## TG 18:1_25:1_18:2

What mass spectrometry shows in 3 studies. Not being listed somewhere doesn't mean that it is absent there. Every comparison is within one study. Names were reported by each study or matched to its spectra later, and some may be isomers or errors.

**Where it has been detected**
- MIA PaCa-2 cells (Homo sapiens): 1 study
- PANC-1 cells (Homo sapiens): 1 study
- white adipose tissue (Homo sapiens): 1 study
- adipose tissue (Mus musculus): 1 study
- perigonadal white adipose tissue (Mus musculus): 1 study